# Larp6, La ribonucleoprotein 6, translational regulator, Rattus norvegicus [D3ZCR5]

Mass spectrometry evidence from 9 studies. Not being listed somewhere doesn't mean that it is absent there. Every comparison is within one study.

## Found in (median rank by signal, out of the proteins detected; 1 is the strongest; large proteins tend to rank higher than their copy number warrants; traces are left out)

• spinal cord; rank 3100 of 6700 (2 studies, 2900 to 3300)
• hippocampus; rank 3700 of 8500 (2 studies, 3100 to 4300)
• trigeminal ganglion; rank 3100 of 4800 (1 study)
• frontal cortex; rank 3700 of 6700 (1 study)
• cerebellar white matter; rank 3300 of 4900 (1 study)

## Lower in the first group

• 3D spheroid culture vs 2D monolayer culture, in primary cells from DMBA-induced mammary tumours of female Wistar rats, expanded in culture: 1.6× (n=5)

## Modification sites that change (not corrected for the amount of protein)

• S447 and/or S451 phosphorylation (D3ZCR5): aripiprazole vs untreated, in differentiated rat L6 myotubes: 1.6× lower (n=4)
• S447 and/or S451 phosphorylation (D3ZCR5): thapsigargin vs untreated, in differentiated rat L6 myotubes: 3.9× lower (n=4)
• S447 and/or S451 phosphorylation (D3ZCR5): hyperosmotic stress vs untreated, in differentiated rat L6 myotubes: 2.3× lower (n=3)